# yciZ – UPF0509 protein YciZ in Escherichia coli

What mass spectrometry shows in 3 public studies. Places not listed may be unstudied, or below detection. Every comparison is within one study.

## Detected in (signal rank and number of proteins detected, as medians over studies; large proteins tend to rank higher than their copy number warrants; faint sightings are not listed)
cultured cells: #1700 of 2900 (1 study)

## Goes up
Resc4 expression vs natural metC expression, in soluble fraction of E. coli delta metC cells grown in minimal medium to stationary phase: 3.2× (n=3)

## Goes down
tolC ybjP double deletion vs wild type, stationary phase, in Escherichia coli BW25113 cells grown in Mueller Hinton broth, stationary phase: 1.9× (n=3)

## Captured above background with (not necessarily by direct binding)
Resc4 pull-down vs column without bait, in soluble lysate of Escherichia coli on Ni-NTA columns: 3.5× (n=2)